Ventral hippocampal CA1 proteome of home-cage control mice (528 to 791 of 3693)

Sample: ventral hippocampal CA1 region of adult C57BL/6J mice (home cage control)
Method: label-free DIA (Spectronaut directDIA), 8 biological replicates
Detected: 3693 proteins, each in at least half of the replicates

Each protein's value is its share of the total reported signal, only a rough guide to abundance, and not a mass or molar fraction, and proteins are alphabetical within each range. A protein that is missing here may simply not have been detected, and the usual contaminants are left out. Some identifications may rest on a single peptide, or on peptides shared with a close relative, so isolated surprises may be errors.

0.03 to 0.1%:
gene	accession	name
Aldh1l1	Q8R0Y6	Cytosolic 10-formyltetrahydrofolate dehydrogenase
Ap1b1	O35643	AP-1 complex subunit beta-1
Cct5	P80316	T-complex protein 1 subunit epsilon
Cdipt	Q8VDP6	CDP-diacylglycerol--inositol 3-phosphatidyltransferase
Cndp2	Q9D1A2	Cytosolic non-specific dipeptidase
Csrp1	P97315	Cysteine and glycine-rich protein 1
Dctn2	Q99KJ8	Dynactin subunit 2
Diras2	Q5PR73	GTP-binding protein Di-Ras2
Eef1d	P57776	Elongation factor 1-delta
Efl1	Q8C0D5	Elongation factor-like GTPase 1
Etfa	Q99LC5	Electron transfer flavoprotein subunit alpha, mitochondrial
Frmpd4	A2AFR3	FERM and PDZ domain-containing protein 4
Get3	O54984	ATPase GET3
Gsta4	P24472	Glutathione S-transferase A4
Ivd	Q9JHI5	Isovaleryl-CoA dehydrogenase, mitochondrial
Lgi1	Q9JIA1	Leucine-rich glioma-inactivated protein 1
Ndufa2	Q9CQ75	NADH dehydrogenase [ubiquinone] 1 alpha subcomplex subunit 2
Ndufb8	Q9D6J5	NADH dehydrogenase [ubiquinone] 1 beta subcomplex subunit 8, mitochondrial
Nup93	Q8BJ71	Nuclear pore complex protein Nup93
Oat	P29758	Ornithine aminotransferase, mitochondrial
Ogt	Q8CGY8	UDP-N-acetylglucosamine--peptide N-acetylglucosaminyltransferase 110 kDa subunit
Pabpc1	P29341	Polyadenylate-binding protein 1
Pafah1b1	P63005	Platelet-activating factor acetylhydrolase IB subunit beta
Ppid	Q9CR16	Peptidyl-prolyl cis-trans isomerase D
Ppp3cb	P48453	Serine/threonine-protein phosphatase 2B catalytic subunit beta isoform
Purb	O35295	Transcriptional regulator protein Pur-beta
Rpl13	P47963	Large ribosomal subunit protein eL13
Rpl7a	P12970	Large ribosomal subunit protein eL8
Slc6a11	P31650	Sodium- and chloride-dependent GABA transporter 3
Slc6a17	Q8BJI1	Sodium-dependent neutral amino acid transporter SLC6A17
Slc8a1	P70414	Sodium/calcium exchanger 1
Snx12	O70493	Sorting nexin-12
Stx1a	O35526	Syntaxin-1A
Ube2m	P61082	NEDD8-conjugating enzyme Ubc12

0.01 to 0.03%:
symbol	accession	protein name
Abi2	P62484	Abl interactor 2
Acaa2	Q8BWT1	3-ketoacyl-CoA thiolase, mitochondrial
Acp1	Q9D358	Low molecular weight phosphotyrosine protein phosphatase
Acsl6	Q91WC3	Long-chain-fatty-acid--CoA ligase 6
Add3	Q9QYB5	Gamma-adducin
Ahcyl2	Q68FL4	Putative adenosylhomocysteinase 3
Ak4	Q9WUR9	Adenylate kinase 4, mitochondrial
Akap5	D3YVF0	A-kinase anchor protein 5
Alcam	Q61490	CD166 antigen
Angel2	Q8K1C0	Protein angel homolog 2
Ank2	Q8C8R3	Ankyrin-2
Ass1	P16460	Argininosuccinate synthase
Atic	Q9CWJ9	Bifunctional purine biosynthesis protein ATIC
Atp2b4	Q6Q477	Plasma membrane calcium-transporting ATPase 4
Atp5f1e	P56382	ATP synthase F(1) complex subunit epsilon, mitochondrial
Atp6v0c	P63082	V-type proton ATPase 16 kDa proteolipid subunit c
Atp6v1h	Q8BVE3	V-type proton ATPase subunit H
Atp8a1	P70704	Phospholipid-transporting ATPase IA
Baiap2	Q8BKX1	BAR/IMD domain-containing adapter protein 2
Bcat1	P24288	Branched-chain-amino-acid aminotransferase, cytosolic
Bpnt1	Q9Z0S1	3'(2'),5'-bisphosphate nucleotidase 1
Bsn	O88737	Protein bassoon
Cadm1	Q8R5M8	Cell adhesion molecule 1
Calb2	Q08331	Calretinin
Camk2g	Q923T9	Calcium/calmodulin-dependent protein kinase type II subunit gamma
Cap2	Q9CYT6	Adenylyl cyclase-associated protein 2
Capn2	O08529	Calpain-2 catalytic subunit
Cct6a	P80317	T-complex protein 1 subunit zeta
Cct7	P80313	T-complex protein 1 subunit eta
Cd200	O54901	OX-2 membrane glycoprotein
Cd47	Q61735	Leukocyte surface antigen CD47
Cep250	Q60952	Centrosome-associated protein CEP250
Coro1b	Q9WUM3	Coronin-1B
Coro1c	Q9WUM4	Coronin-1C
Coro2b	Q8BH44	Coronin-2B
Cpe	Q00493	Carboxypeptidase E
Cplx1	P63040	Complexin-1
Crk	Q64010	Adapter molecule crk
Ctnnb1	Q02248	Catenin beta-1
Cyb5b	Q9CQX2	Cytochrome b5 type B
Cyb5r3	Q9DCN2	NADH-cytochrome b5 reductase 3
Dars1	Q922B2	Aspartate--tRNA ligase, cytoplasmic
Dbnl	Q62418	Drebrin-like protein
Ddost	O54734	Dolichyl-diphosphooligosaccharide--protein glycosyltransferase 48 kDa subunit
Decr1	Q9CQ62	2,4-dienoyl-CoA reductase [(3E)-enoyl-CoA-producing], mitochondrial
Dlg2	Q91XM9	Disks large homolog 2
Dlg4	Q62108	Disks large homolog 4
Dmxl2	Q8BPN8	DmX-like protein 2
Dnm1l	Q8K1M6	Dynamin-1-like protein
Dnm3	Q8BZ98	Dynamin-3
Dnpep	Q9Z2W0	Aspartyl aminopeptidase
Dpp6	Q9Z218	A-type potassium channel modulatory protein DPP6
Dync1li1	Q8R1Q8	Cytoplasmic dynein 1 light intermediate chain 1
Eef1b	O70251	Elongation factor 1-beta
Efhd2	Q9D8Y0	EF-hand domain-containing protein D2
Ehd3	Q9QXY6	EH domain-containing protein 3
Eif2s1	Q6ZWX6	Eukaryotic translation initiation factor 2 subunit 1
Elavl1	P70372	ELAV-like protein 1
Endod1	Q8C522	Endonuclease domain-containing 1 protein
Epb41l1	Q9Z2H5	Band 4.1-like protein 1
Epdr1	Q99M71	Mammalian ependymin-related protein 1
Erp29	P57759	Endoplasmic reticulum resident protein 29
Etfdh	Q921G7	Electron transfer flavoprotein-ubiquinone oxidoreductase, mitochondrial
Fabp5	Q05816	Fatty acid-binding protein 5
Fahd2a	Q3TC72	Oxaloacetate tautomerase Fahd2a, mitochondrial
Fam162a	Q9D6U8	Protein FAM162A
Fasn	P19096	Fatty acid synthase
Fbxo2	Q80UW2	F-box only protein 2
Fkbp2	P45878	Peptidyl-prolyl cis-trans isomerase FKBP2
Flot1	O08917	Flotillin-1
Fus	P56959	RNA-binding protein FUS
Fxyd7	P59648	FXYD domain-containing ion transport regulator 7
Ganab	Q8BHN3	Neutral alpha-glucosidase AB
Gdap1	O88741	Ganglioside-induced differentiation-associated protein 1
Glod4	Q9CPV4	Glyoxalase domain-containing protein 4
Gna13	P27601	Guanine nucleotide-binding protein subunit alpha-13
Gnaq	P21279	Guanine nucleotide-binding protein G(q) subunit alpha
Gng3	P63216	Guanine nucleotide-binding protein G(I)/G(S)/G(O) subunit gamma-3
Gpd1	P13707	Glycerol-3-phosphate dehydrogenase [NAD(+)], cytoplasmic
Gpr37l1	Q99JG2	G-protein coupled receptor 37-like 1
Gprin1	Q3UNH4	G protein-regulated inducer of neurite outgrowth 1
Gps1	Q99LD4	COP9 signalosome complex subunit 1
Grin1	P35438	Glutamate receptor ionotropic, NMDA 1
Grm2	Q14BI2	Metabotropic glutamate receptor 2
H1-0	P10922	Histone H1.0
Hadha	Q8BMS1	Trifunctional enzyme subunit alpha, mitochondrial
Hapln4	Q80WM4	Hyaluronan and proteoglycan link protein 4
Hdhd2	Q3UGR5	Haloacid dehalogenase-like hydrolase domain-containing protein 2
Hibadh	Q99L13	3-hydroxyisobutyrate dehydrogenase, mitochondrial
Hnrnpa1	P49312	Heterogeneous nuclear ribonucleoprotein A1
Hnrnpab	Q99020	Heterogeneous nuclear ribonucleoprotein A/B
Hnrnpm	Q9D0E1	Heterogeneous nuclear ribonucleoprotein M
Hras	Q61411	GTPase HRas
Idh2	P54071	Isocitrate dehydrogenase [NADP], mitochondrial
Insrr	Q9WTL4	Insulin receptor-related protein
Iqsec1	Q8R0S2	IQ motif and SEC7 domain-containing protein 1
Itpa	Q9D892	Inosine triphosphate pyrophosphatase
Kcnab2	P62482	Voltage-gated potassium channel subunit beta-2
Lancl1	O89112	Glutathione S-transferase LANCL1
Lap3	Q9CPY7	Cytosol aminopeptidase
Letm1	Q9Z2I0	Mitochondrial proton/calcium exchanger protein
Lmnb2	P21619	Lamin-B2
Lta4h	P24527	Leukotriene A-4 hydrolase
Maoa	Q64133	Amine oxidase [flavin-containing] A
Maob	Q8BW75	Amine oxidase [flavin-containing] B
Map4	P27546	Microtubule-associated protein 4
Mapk3	Q63844	Mitogen-activated protein kinase 3
Marcks	P26645	Myristoylated alanine-rich C-kinase substrate
Mgll	O35678	Monoglyceride lipase
Mocs3	A2BDX3	Adenylyltransferase and sulfurtransferase MOCS3
Mtch2	Q791V5	Mitochondrial carrier homolog 2
Mtrex	Q9CZU3	Exosome RNA helicase MTR4
Myef2	Q8C854	Myelin expression factor 2
Nars1	Q8BP47	Asparagine--tRNA ligase, cytoplasmic
Ndrg3	Q9QYF9	Protein NDRG3
Ndrg4	Q8BTG7	Protein NDRG4
Ndufa6	Q9CQZ5	NADH dehydrogenase [ubiquinone] 1 alpha subcomplex subunit 6
Ndufb1	P0DN34	NADH dehydrogenase [ubiquinone] 1 beta subcomplex subunit 1
Ndufb7	Q9CR61	NADH dehydrogenase [ubiquinone] 1 beta subcomplex subunit 7
Ndufb9	Q9CQJ8	NADH dehydrogenase [ubiquinone] 1 beta subcomplex subunit 9
Nono	Q99K48	Non-POU domain-containing octamer-binding protein
Nrcam	Q810U4	Neuronal cell adhesion molecule
Nudt3	Q9JI46	Diphosphoinositol polyphosphate phosphohydrolase 1
Ola1	Q9CZ30	Obg-like ATPase 1
Opa1	P58281	Dynamin-like GTPase OPA1, mitochondrial
Osbpl1a	Q91XL9	Oxysterol-binding protein-related protein 1
Pacs1	Q8K212	Phosphofurin acidic cluster sorting protein 1
Pafah1b2	Q61206	Platelet-activating factor acetylhydrolase IB subunit alpha2
Pcca	Q91ZA3	Propionyl-CoA carboxylase alpha chain, mitochondrial
Pccb	Q99MN9	Propionyl-CoA carboxylase beta chain, mitochondrial
Pdia6	Q922R8	Protein disulfide-isomerase A6
Pea15	Q62048	Astrocytic phosphoprotein PEA-15
Pex5l	Q8C437	PEX5-related protein
Pfkl	P12382	ATP-dependent 6-phosphofructokinase, liver type
Pgd	Q9DCD0	6-phosphogluconate dehydrogenase, decarboxylating
Phyhip	Q8K0S0	Phytanoyl-CoA hydroxylase-interacting protein
Plcd1	Q8R3B1	1-phosphatidylinositol 4,5-bisphosphate phosphodiesterase delta-1
Plpbp	Q9Z2Y8	Pyridoxal phosphate homeostasis protein
Por	P37040	NADPH--cytochrome P450 reductase
Ppa1	Q9D819	Inorganic pyrophosphatase
Ppib	P24369	Peptidyl-prolyl cis-trans isomerase B
Ppm1e	Q80TL0	Protein phosphatase 1E
Ppme1	Q8BVQ5	Protein phosphatase methylesterase 1
Ppp1ca	P62137	Serine/threonine-protein phosphatase PP1-alpha catalytic subunit
Ppp1cc	P63087	Serine/threonine-protein phosphatase PP1-gamma catalytic subunit
Ppp2r2a	Q6P1F6	Serine/threonine-protein phosphatase 2A 55 kDa regulatory subunit B alpha isoform
Ppp2r5e	Q61151	Serine/threonine-protein phosphatase 2A 56 kDa regulatory subunit epsilon isoform
Prkar2a	P12367	cAMP-dependent protein kinase type II-alpha regulatory subunit
Prkar2b	P31324	cAMP-dependent protein kinase type II-beta regulatory subunit
Prxl2a	Q9CYH2	Peroxiredoxin-like 2A
Psma2	P49722	Proteasome subunit alpha type-2
Psma3	O70435	Proteasome subunit alpha type-3
Psma5	Q9Z2U1	Proteasome subunit alpha type-5
Psma6	Q9QUM9	Proteasome subunit alpha type-6
Psmb2	Q9R1P3	Proteasome subunit beta type-2
Psmc1	P62192	26S proteasome regulatory subunit 4
Psmc2	P46471	26S proteasome regulatory subunit 7
Psmc4	P54775	26S proteasome regulatory subunit 6B
Rab18	P35293	Ras-related protein Rab-18
Rab2a	P53994	Ras-related protein Rab-2A
Rabggta	Q9JHK4	Geranylgeranyl transferase type-2 subunit alpha
Rala	P63321	Ras-related protein Ral-A
Rap2b	P61226	Ras-related protein Rap-2b
Rapgef2	Q8CHG7	Rap guanine nucleotide exchange factor 2
Reps1	O54916	RalBP1-associated Eps domain-containing protein 1
Rhoa	Q9QUI0	Transforming protein RhoA
Rhot1	Q8BG51	Mitochondrial Rho GTPase 1
Rogdi	Q3TDK6	Protein rogdi homolog
Rph3a	P47708	Rabphilin-3A
Rpl10a	P53026	Large ribosomal subunit protein uL1
Rpl11	Q9CXW4	Large ribosomal subunit protein uL5
Rpl13a	P19253	Large ribosomal subunit protein uL13
Rpl14	Q9CR57	Large ribosomal subunit protein eL14
Rpl18a	P62717	Large ribosomal subunit protein eL20
Rpl23	P62830	Large ribosomal subunit protein uL14
Rpl23a	P62751	Large ribosomal subunit protein uL23
Rpl24	Q8BP67	Large ribosomal subunit protein eL24
Rpl27	P61358	Large ribosomal subunit protein eL27
Rpl3	P27659	Large ribosomal subunit protein uL3
Rpl30	P62889	Large ribosomal subunit protein eL30
Rpl4	Q9D8E6	Large ribosomal subunit protein uL4
Rpl5	P47962	Large ribosomal subunit protein uL18
Rplp0	P14869	Large ribosomal subunit protein uL10
Rplp1	P47955	Large ribosomal subunit protein P1
Rplp2	P99027	Large ribosomal subunit protein P2
Rps11	P62281	Small ribosomal subunit protein uS17
Rps16	P14131	Small ribosomal subunit protein uS9
Rps19	Q9CZX8	Small ribosomal subunit protein eS19
Rps3	P62908	Small ribosomal subunit protein uS3
Rps3a	P97351	Small ribosomal subunit protein eS1
Rps5	P97461	Small ribosomal subunit protein uS7
Rtcb	Q99LF4	RNA-splicing ligase RtcB homolog
Sacs	Q9JLC8	Sacsin
Sccpdh	Q8R127	Saccharopine dehydrogenase-like oxidoreductase
Scg2	Q03517	Secretogranin-2
Scrn1	Q9CZC8	Secernin-1
Septin11	Q8C1B7	Septin-11
Septin8	Q8CHH9	Septin-8
Septin9	Q80UG5	Septin-9
Sfpq	Q8VIJ6	Splicing factor, proline- and glutamine-rich
Sgip1	Q8VD37	SH3-containing GRB2-like protein 3-interacting protein 1
Sgta	Q8BJU0	Small glutamine-rich tetratricopeptide repeat-containing protein alpha
Slc2a1	P17809	Solute carrier family 2, facilitated glucose transporter member 1
Snrpd3	P62320	Small nuclear ribonucleoprotein Sm D3
Snrpg	P62309	Small nuclear ribonucleoprotein G
Snx3	O70492	Sorting nexin-3
Spr	Q64105	Sepiapterin reductase
Srcin1	Q9QWI6	SRC kinase signaling inhibitor 1
Sri	Q6P069	Sorcin
Srsf3	P84104	Serine/arginine-rich splicing factor 3
Srsf7	Q8BL97	Serine/arginine-rich splicing factor 7
Stum	Q0VBF8	Protein stum homolog
Stx7	O70439	Syntaxin-7
Sugt1	Q9CX34	Protein SGT1 homolog
Tardbp	Q921F2	TAR DNA-binding protein 43
Tmed10	Q9D1D4	Transmembrane emp24 domain-containing protein 10
Tom1l2	Q5SRX1	TOM1-like protein 2
Tpm1	P58771	Tropomyosin alpha-1 chain
Tpt1	P63028	Translationally-controlled tumor protein
Tst	P52196	Thiosulfate sulfurtransferase
Twf1	Q91YR1	Twinfilin-1
Txn	P10639	Thioredoxin
Ugp2	Q91ZJ5	UTP--glucose-1-phosphate uridylyltransferase
Uqcr10	Q8R1I1	Cytochrome b-c1 complex subunit 9
Vat1	Q62465	Synaptic vesicle membrane protein VAT-1 homolog
Wasl	Q91YD9	Actin nucleation-promoting factor WASL
Wdr47	Q8CGF6	WD repeat-containing protein 47
Wdr7	Q920I9	WD repeat-containing protein 7
Yars1	Q91WQ3	Tyrosine--tRNA ligase, cytoplasmic
Yeats2	Q3TUF7	YEATS domain-containing protein 2